**Homo sapiens CPT1B (Carnitine O-palmitoyltransferase 1, muscle isoform)**

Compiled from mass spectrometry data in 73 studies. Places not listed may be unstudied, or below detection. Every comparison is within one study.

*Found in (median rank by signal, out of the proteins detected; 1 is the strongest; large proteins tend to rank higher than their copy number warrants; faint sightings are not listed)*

interventricular septum — rank 210 of 5400 (1 study)
right ventricle myocardium — rank 220 of 2600 (1 study)
heart left ventricle — rank 240 of 3100 (5 studies, 170 to 470)
left ventricle myocardium — rank 230 of 2700 (2 studies, 190 to 270)
soleus muscle — rank 340 of 4700 (2 studies, 250 to 420)
left atrium — rank 360 of 5300 (1 study)
left ventricle — rank 360 of 5000 (5 studies, 200 to 420)
heart — rank 290 of 2800 (5 studies, 240 to 980)
right atrium — rank 420 of 5200 (2 studies, 400 to 430)
myocardium — rank 310 of 2800 (1 study)
left atrial appendage — rank 290 of 2200 (1 study)
type 1 skeletal muscle fibers — rank 300 of 1900 (1 study)
right atrial appendage — rank 450 of 3900 (1 study)
sperm — rank 390 of 2600 (9 studies, middle half 220 to 420)
type 2 skeletal muscle fibers — rank 350 of 1900 (1 study)
skeletal muscle — rank 520 of 2000 (16 studies, middle half 400 to 620)
skeletal muscle fibers — rank 540 of 2000 (7 studies, 400 to 1100)
muscle-tendon tissue — rank 690 of 3000 (1 study)
cardiac microtissues — rank 910 of 2800 (1 study)
cardiac organoids — rank 1000 of 3400 (1 study)
pheochromocytoma cells — rank 1600 of 3600 (1 study)
mitral valve — rank 1700 of 3000 (1 study)
testis — rank 2800 of 5700 (1 study)
iPSC-derived cardiomyocytes — rank 3400 of 6000 (3 studies, 1200 to 7600)
iPSC-derived cardioids — rank 3200 of 4600 (1 study)
kidney tubulointerstitium — rank 4600 of 6800 (1 study)

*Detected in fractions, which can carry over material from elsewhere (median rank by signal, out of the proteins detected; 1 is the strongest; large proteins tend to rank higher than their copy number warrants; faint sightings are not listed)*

skeletal muscle, mitochondria-enriched fraction — rank 190 of 1100 (1 study)

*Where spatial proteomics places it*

mitochondrion — liver

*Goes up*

rosiglitazone vs solvent control — adipocytes differentiated in culture from stromal vascular fraction cells of human subcutaneous adipose tissue — 1.9× (n=7)
day 60 vs day 5 of maturation, wild type — human iPSC-derived cardiomyocytes — 28× (n=3)
day 60 vs day 5 of maturation, cTnC D65A mutant — human iPSC-derived cardiomyocytes — 33× (n=3)
rosiglitazone vs DMSO (4 days) — in vitro differentiated human SGBS adipocytes — 2× (n=4)
rosiglitazone vs DMSO (8 days) — in vitro differentiated human SGBS adipocytes — 3.4× (n=3)
10 µM TBBPS vs DMSO (8 days) — in vitro differentiated human SGBS adipocytes — 1.8× (n=4)
10 µM TCBPA vs DMSO (8 days) — in vitro differentiated human SGBS adipocytes — 1.6× (n=4)
10 µM TCBPS vs DMSO (8 days) — in vitro differentiated human SGBS adipocytes — 1.8× (n=4)

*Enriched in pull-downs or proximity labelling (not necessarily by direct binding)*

anti-TBC1D4 pull-down (basal) vs control IgG — anti-TBC1D4 immunoprecipitates from human skeletal muscle — 2.4× (n=4)
anti-TBC1D4 pull-down (insulin-stimulated) vs control IgG — anti-TBC1D4 immunoprecipitates from human skeletal muscle — 2.8× (n=4)

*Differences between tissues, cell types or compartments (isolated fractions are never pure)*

type II vs type I fibers, before training — Homo sapiens skeletal muscle — 1.8× lower (n=12)
type II vs type I fibers, before training — Homo sapiens skeletal muscle — 1.6× lower (n=12)
type 2 vs type 1 fibres, before training — Homo sapiens — 1.7× lower (n=5)

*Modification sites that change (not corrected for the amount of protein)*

K209 ubiquitylation (GlyGly on lysine) (Q92523): atrial fibrillation vs sinus rhythm — left atrial appendage tissue of patients undergoing cardiac valve surgery — 2× higher (n=3)